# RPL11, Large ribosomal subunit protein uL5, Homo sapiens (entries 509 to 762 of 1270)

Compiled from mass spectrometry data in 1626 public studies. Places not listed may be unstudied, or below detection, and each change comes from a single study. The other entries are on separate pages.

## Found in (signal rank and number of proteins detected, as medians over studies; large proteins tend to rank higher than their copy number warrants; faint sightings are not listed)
  HSB-2 cells  rank 390 of 3300 (1 study)
  A673 cells  rank 520 of 5900 (2 studies, 330 to 720)
  NALM-6 cells  rank 620 of 8100 (1 study)
  jejunal enterocytes  rank 540 of 6200 (1 study)
  neural stem cell spheroids  rank 350 of 2600 (1 study)
  urothelial cells (Homo sapiens with BK polyomavirus)  rank 590 of 7500 (1 study)
  kidney tubular epithelial cells  rank 660 of 9200 (1 study)
  HPAC cells  rank 340 of 2400 (3 studies, 270 to 870)
  menstrual blood-derived mesenchymal stem cells  rank 250 of 1300 (1 study)
  ovary  rank 410 of 3600 (2 studies, 340 to 480)
  small airway  rank 350 of 2600 (1 study)
  mammary xenograft tumor (Homo sapiens with Mus musculus)  rank 620 of 8100 (1 study)
  ovarian clear cell carcinoma cells  rank 540 of 6100 (1 study)
  activated CD4+ T cells  rank 410 of 3400 (1 study)
  A-498 cells  rank 510 of 5300 (2 studies, 310 to 710)
  high-grade glioma  rank 410 of 3500 (2 studies, 320 to 500)
  Caki-2 cells  rank 320 of 2100 (2 studies, 280 to 360)
  iPSC-derived podocytes  rank 410 of 3400 (1 study)
  bronchial epithelial cells (Homo sapiens with Severe acute respiratory syndrome coronavirus 2)  rank 510 of 5400 (1 study)
  breast tumor  rank 400 of 3200 (9 studies, middle half 300 to 430)
  amnion  rank 330 of 2100 (1 study)
  MDA-MB-415 cells  rank 450 of 4000 (1 study)
  fibroblasts (Homo sapiens with Human betaherpesvirus 5)  rank 590 of 6900 (1 study)
  foreskin fibroblasts  rank 390 of 3000 (3 studies, 270 to 1500)
  thyroid gland  rank 450 of 4000 (3 studies, 150 to 600)
  N/TERT-1 keratinocytes  rank 590 of 6900 (1 study)
  chronic lymphocytic leukemia cells  rank 440 of 3800 (3 studies, 330 to 630)
  peripheral blood mononuclear cells  rank 550 of 5900 (5 studies, 270 to 1800)
  adrenal gland  rank 570 of 6300 (3 studies, 360 to 1200)
  PEO1 cells  rank 570 of 6300 (1 study)
  CD3+ T cells  rank 400 of 3100 (1 study)
  HFF-1 cells (Homo sapiens with Monkeypox virus)  rank 400 of 3000 (1 study)
  UPMD2 cells  rank 410 of 3200 (1 study)
  brainstem  rank 460 of 4000 (1 study)
  primary hepatocytes  rank 510 of 4900 (3 studies, 320 to 540)
  jejunal mucosa  rank 580 of 6400 (1 study)
  epithelium overlying fibroblastic foci  rank 370 of 2500 (1 study)
  urothelial cells  rank 640 of 7500 (1 study)
  HepaRG cells  rank 350 of 2200 (3 studies, 250 to 370)
  1411H cells  rank 340 of 2100 (1 study)
  monocytes  rank 400 of 2900 (4 studies, 220 to 670)
  HaCaT cells (Homo sapiens with Human alphaherpesvirus 1)  rank 560 of 5800 (1 study)
  pancreatic islets  rank 500 of 4700 (3 studies, 160 to 580)
  glioblastoma  rank 430 of 3400 (8 studies, middle half 350 to 500)
  thyroid  rank 330 of 2000 (2 studies, 220 to 440)
  articular cartilage  rank 460 of 3800 (2 studies, 290 to 620)
  HEK293A cells  rank 490 of 4400 (1 study)
  hepatocyte spheroids  rank 420 of 3200 (3 studies, 410 to 430)
  OV231 cells  rank 630 of 7200 (1 study)
  Capan-2 cells  rank 370 of 2400 (3 studies, 310 to 410)
  NUGC cells  rank 360 of 2200 (1 study)
  spleen  rank 430 of 3200 (1 study)
  organotypic epidermis  rank 620 of 6700 (1 study)
  Tig120 fibroblasts  rank 440 of 3500 (1 study)
  lung airway cells  rank 290 of 1500 (1 study)
  terminal ileum  rank 300 of 1500 (1 study)
  liver  rank 520 of 4700 (21 studies, middle half 390 to 610)
  A549 cells (Homo sapiens with Human adenovirus C serotype 5)  rank 570 of 5600 (1 study)
  tumor-associated macrophages  rank 520 of 4700 (2 studies, 510 to 530)
  cartilage chondrocytes  rank 430 of 3100 (1 study)
  AsPC-1 cells  rank 480 of 4000 (3 studies, 330 to 740)
  medulloblastoma  rank 670 of 7700 (2 studies, 430 to 920)
  ALL-SIL cells  rank 440 of 3300 (1 study)
  low-density neutrophils  rank 440 of 3200 (1 study)
  seminal vesicle  rank 330 of 1800 (1 study)
  lung microvascular endothelial cells  rank 530 of 4600 (1 study)
  prostate  rank 390 of 2500 (5 studies, 270 to 850)
  colorectal tumor  rank 500 of 4000 (5 studies, 200 to 880)
  CA1 region of hippocampus  rank 570 of 5300 (1 study)
  endometrial stromal cells  rank 280 of 1300 (1 study)
  neuroblastoma cells  rank 410 of 2700 (2 studies, 140 to 670)
  intervertebral disc  rank 290 of 1400 (1 study)
  cortical organoids  rank 550 of 4800 (5 studies, 260 to 2000)
  Caco-2 cells (Homo sapiens with Severe acute respiratory syndrome coronavirus 2)  rank 560 of 5100 (4 studies, 270 to 980)
  maternal-fetal contact region  rank 280 of 1200 (1 study)
  Purkinje cells  rank 470 of 3400 (1 study)
  glioblastoma tumor  rank 450 of 3100 (1 study)
  lateral ganglionic eminence  rank 220 of 770 (1 study)
  UPMM3 cells  rank 460 of 3200 (1 study)
  THP-1 cells (Homo sapiens with Mycobacterium marinum)  rank 450 of 3100 (1 study)
  hepatocytes  rank 480 of 3500 (7 studies, 310 to 560)
  CFPAC-1 cells  rank 380 of 2200 (2 studies, 270 to 490)
  pancreatic tumor  rank 580 of 5100 (4 studies, 110 to 680)
  KARPAS-45 cells  rank 470 of 3400 (1 study)
  entorhinal cortex  rank 570 of 4800 (1 study)
  pheochromocytoma cells  rank 490 of 3600 (1 study)
  air-liquid interface bronchial epithelial cultures (Homo sapiens with Rhinovirus C)  rank 360 of 1900 (1 study)
  stem cell-derived islets  rank 560 of 4700 (1 study)
  MOLT-4 cells  rank 610 of 5600 (2 studies, 360 to 870)
  A549 cells (Homo sapiens with Simian adenovirus Y25 with Severe acute respiratory syndrome coronavirus 2)  rank 660 of 6400 (1 study)
  BT-549 cells  rank 640 of 5900 (4 studies, 170 to 1300)
  placental villi  rank 470 of 3200 (1 study)
  brown adipocytes  rank 460 of 3100 (1 study)
  stem cell-derived cerebral organoids  rank 620 of 5600 (1 study)
  786-O cells  rank 360 of 1900 (2 studies, 310 to 410)
  pericytes (Homo sapiens with Human immunodeficiency virus 1 with Severe acute respiratory syndrome coronavirus 2)  rank 670 of 6500 (1 study)
  SNU-C5 cells (Homo sapiens with Escherichia coli)  rank 800 of 9100 (1 study)
  Ewing sarcoma xenograft tumors (Homo sapiens with Mus musculus)  rank 630 of 5600 (1 study)
  SNU-C5 cells  rank 750 of 8000 (1 study)
  Huh7 cells (Homo sapiens with SARS coronavirus)  rank 680 of 6500 (1 study)
  renal proximal tubular epithelial cells  rank 730 of 7500 (1 study)
  patient-derived tumoroids  rank 690 of 6600 (1 study)
  bone marrow stromal cells  rank 450 of 2800 (2 studies, 370 to 530)
  memory T cells  rank 630 of 5500 (1 study)
  cortical neurons  rank 400 of 2200 (1 study)
  embryoid bodies  rank 730 of 7200 (1 study)
  C-33 A cells  rank 320 of 1400 (1 study)
  monocyte-derived mature dendritic cells (Homo sapiens with Human alphaherpesvirus 2)  rank 530 of 3900 (1 study)
  pancreatic cancer cell lines  rank 510 of 3500 (1 study)
  mature scar  rank 320 of 1400 (1 study)
  renal proximal tubular epithelial cells (Homo sapiens with BK polyomavirus)  rank 750 of 7500 (1 study)
  differentiated SH-SY5Y cells  rank 320 of 1300 (1 study)
  HCC38 cells  rank 270 of 960 (1 study)
  alveolar type 2 epithelial cells  rank 440 of 2600 (1 study)
  duodenum  rank 320 of 1300 (2 studies, 290 to 350)
  SGBS preadipocytes  rank 450 of 2600 (1 study)
  induced regulatory T cells  rank 520 of 3500 (1 study)
  breast lobules  rank 260 of 900 (1 study)
  Huh7 cells (Homo sapiens with MERS coronavirus)  rank 740 of 6900 (1 study)
  valve interstitial cells  rank 770 of 7600 (1 study)
  BeWo b30 cells  rank 560 of 4000 (1 study)
  regulatory T cells  rank 500 of 3100 (1 study)
  pericytes (Homo sapiens with Severe acute respiratory syndrome coronavirus 2)  rank 720 of 6500 (1 study)
  KBM-7 cells  rank 780 of 7500 (1 study)
  ERα-CALUX cells  rank 610 of 4700 (1 study)
  conventional CD4+ T cells  rank 490 of 3000 (1 study)
  cancer cell lines  rank 750 of 6900 (2 studies, 730 to 760)
  HFE cells  rank 370 of 1700 (1 study)
  iPSC-derived neural stem cells  rank 350 of 1500 (1 study)
  glioblastoma stem cells  rank 490 of 2900 (2 studies, 430 to 560)
  lymph node  rank 410 of 2000 (1 study)
  KMS-34 cells  rank 630 of 4700 (1 study)
  iPSC-derived neural cells  rank 840 of 8300 (1 study)
  esophagus  rank 480 of 2800 (6 studies, 58 to 1100)
  skin  rank 410 of 2000 (15 studies, middle half 280 to 610)
  placental villi (Homo sapiens with Zika virus)  rank 520 of 3200 (1 study)
  UPMM2 cells  rank 500 of 3000 (1 study)
  EBC-1 cells  rank 650 of 5000 (2 studies, 260 to 1000)
  temporal cortex  rank 640 of 4800 (2 studies, 640 to 650)
  KM12L4a cells  rank 700 of 5600 (1 study)
  appendix  rank 420 of 2000 (1 study)
  UMRC-2 cells  rank 460 of 2400 (1 study)
  BT12 cells  rank 450 of 2400 (1 study)
  iPSC-derived astrocytes (Homo sapiens with JC polyomavirus)  rank 820 of 7600 (1 study)
  MSTO-211H spheroids  rank 180 of 360 (1 study)
  AC16 cells (Homo sapiens with Severe acute respiratory syndrome coronavirus 2)  rank 620 of 4400 (1 study)
  BT40 cells  rank 650 of 4600 (1 study)
  endothelial cells  rank 490 of 2700 (2 studies, 160 to 820)
  exocrine pancreas parenchyma  rank 470 of 2500 (1 study)
  dental pulp stem cells  rank 630 of 4400 (1 study)
  UM-UC-3 cells  rank 620 of 4100 (2 studies, 260 to 980)
  lung alveoli  rank 400 of 1700 (1 study)
  stem cell-derived cardiomyocyte aggregates  rank 600 of 4000 (1 study)
  germinal vesicle oocytes  rank 750 of 6000 (1 study)
  MRC-5 cells  rank 570 of 3500 (3 studies, 94 to 2000)
  reticulocytes  rank 330 of 1200 (1 study)
  sonicate fluid  rank 510 of 2700 (1 study)
  monocyte-derived dendritic cells  rank 450 of 2100 (1 study)
  BxPC-3 cells  rank 530 of 2800 (4 studies, 140 to 770)
  epidermal keratinocytes  rank 540 of 2900 (3 studies, 340 to 600)
  SK-N-SH cells (Homo sapiens with Severe acute respiratory syndrome coronavirus 2)  rank 670 of 4600 (1 study)
  fibroblastic foci  rank 440 of 2000 (2 studies, 360 to 530)
  dorsal subventricular zone  rank 280 of 770 (1 study)
  striatum  rank 290 of 840 (1 study)
  intestine  rank 510 of 2600 (1 study)
  pancreatic tumor epithelium  rank 560 of 3200 (1 study)
  MDA-MB-435 cells  rank 450 of 2000 (1 study)
  tumor interstitial fluid  rank 480 of 2200 (1 study)
  BPH1 cells  rank 400 of 1600 (1 study)
  urinary bladder  rank 560 of 3100 (2 studies, 510 to 610)
  colon submucosa/wall  rank 560 of 3000 (1 study)
  colon mucosa  rank 620 of 3700 (4 studies, 450 to 940)
  intestinal epithelial cell monolayers  rank 760 of 5500 (1 study)
  CD4+CCR6+ T cells  rank 720 of 5000 (1 study)
  iPSC-derived neural stem cells (Homo sapiens with Dengue virus)  rank 400 of 1500 (1 study)
  NCI-H1568 cells  rank 880 of 7200 (1 study)
  perirhinal cortex  rank 720 of 4900 (1 study)
  NCI-H292 cells  rank 470 of 2000 (1 study)
  iPSC-derived neural stem cells (Homo sapiens with Zika virus)  rank 400 of 1500 (1 study)
  cerebellar white matter  rank 310 of 890 (1 study)
  HFFF2 cells (Homo sapiens with Human betaherpesvirus 5)  rank 880 of 6800 (1 study)
  MEL202 R625G-DEG cells  rank 950 of 7900 (1 study)
  pancreatic neuroendocrine neoplasm  rank 890 of 7000 (1 study)
  aortic valve  rank 670 of 3800 (1 study)
  proximal tubular epithelial cells  rank 860 of 6400 (1 study)
  RD cells (Homo sapiens with Enterovirus A71)  rank 560 of 2600 (1 study)
  3D bone model  rank 640 of 3300 (1 study)
  alveoli  rank 410 of 1400 (1 study)
  1BR3-hTERT cells  rank 950 of 7400 (1 study)
  A549-hACE2 cells  rank 910 of 6700 (1 study)
  pluripotent stem cell-derived neurons  rank 710 of 4100 (1 study)
  peritoneum  rank 200 of 320 (1 study)
  synovial fibroblasts  rank 520 of 2200 (3 studies, 140 to 990)
  heart left ventricle  rank 830 of 5500 (3 studies, 730 to 1300)
  tumor  rank 890 of 6200 (1 study)
  Hs 578T cells  rank 850 of 5600 (2 studies, 480 to 1200)
  arterial media  rank 290 of 670 (1 study)
  MKL-1 cells (Homo sapiens with Merkel cell polyomavirus)  rank 710 of 3900 (1 study)
  A549-hACE2 cells (Homo sapiens with Severe acute respiratory syndrome coronavirus 2)  rank 930 of 6700 (1 study)
  thymus  rank 630 of 3100 (1 study)
  retinal pigment epithelium  rank 970 of 7100 (1 study)
  skin mast cells  rank 630 of 2900 (1 study)
  metastatic pancreatic ductal adenocarcinoma tumor  rank 980 of 7000 (1 study)
  mesangial cells  rank 970 of 6800 (1 study)
  trophoblast stem cells  rank 850 of 5200 (2 studies, 180 to 1500)
  SiHa cells  rank 450 of 1400 (1 study)
  LNCaP-abl cells  rank 510 of 1900 (1 study)
  kidney tubules  rank 830 of 5000 (1 study)
  kidney  rank 640 of 3000 (9 studies, middle half 500 to 940)
  medulla-derived Silk-Ovarioids  rank 280 of 580 (1 study)
  skin-derived mast cells  rank 760 of 4100 (1 study)
  C-28/I2 cells  rank 730 of 3800 (1 study)
  iPS cells  rank 690 of 3400 (5 studies, 210 to 840)
  abdominal aorta  rank 290 of 600 (1 study)
  pelvis bone marrow  rank 900 of 5500 (1 study)
  HFFF-TERT fibroblasts (Homo sapiens with Vaccinia virus)  rank 1000 of 6900 (2 studies, 660 to 1400)
  adipose tissue mast cells  rank 670 of 3000 (1 study)
  RT-112 cells  rank 630 of 2600 (2 studies, 41 to 1200)
  HFFF2 cells  rank 1000 of 6700 (1 study)
  TEX cells  rank 1000 of 6800 (1 study)
  umbilical cord blood  rank 590 of 2200 (1 study)
  cerebellar cortex  rank 360 of 790 (1 study)
  placenta  rank 510 of 1600 (3 studies, 370 to 890)
  ileum  rank 760 of 3500 (1 study)
  H292 cells  rank 520 of 1700 (1 study)
  sperm  rank 730 of 3300 (8 studies, middle half 440 to 1100)
  sensorimotor cortex  rank 730 of 3200 (1 study)
  skeletal muscle myotubes  rank 750 of 3400 (2 studies, 110 to 1400)
  OCI-Ly1 cells  rank 1200 of 7900 (1 study)
  pancreatic tumor stroma  rank 570 of 1900 (1 study)
  hCMEC/D3 cells  rank 970 of 5500 (2 studies, 160 to 1800)
  WaGa cells (Homo sapiens with Merkel cell polyomavirus)  rank 850 of 4200 (1 study)
  GSC456 glioblastoma stem cells  rank 1100 of 7000 (1 study)
  ACH-3P cells  rank 670 of 2600 (1 study)
  Burkitt lymphoma tumor  rank 920 of 4900 (1 study)
  middle temporal gyrus  rank 760 of 3200 (1 study)
  ABC-1 cells  rank 770 of 3300 (1 study)
  decidua  rank 580 of 1900 (1 study)
  small intestine epithelium  rank 400 of 890 (1 study)
  dermal microvascular endothelial cells  rank 1100 of 6700 (2 studies, 150 to 2100)
  sputum  rank 640 of 2200 (2 studies, 380 to 910)
  luminal progenitor cells  rank 1100 of 5800 (1 study)
  cerebral cortex  rank 940 of 4600 (6 studies, 200 to 1300)
  paraganglioma  rank 820 of 3500 (1 study)
  HFFF-TERT fibroblasts  rank 1200 of 6900 (2 studies, 640 to 1700)
  subplate  rank 400 of 830 (1 study)
  myocardium  rank 750 of 2800 (1 study)
  THP-1 macrophages (Homo sapiens with Vaccinia virus)  rank 1200 of 7200 (1 study)
  interventricular septum  rank 1100 of 5400 (1 study)
  medulla oblongata  rank 780 of 2900 (1 study)
  breast  rank 690 of 2300 (6 studies, 380 to 870)
  acute myeloid leukemia cells  rank 950 of 4300 (1 study)
  spinal cord  rank 420 of 820 (1 study)
  cerebellum  rank 890 of 3700 (4 studies, 510 to 1400)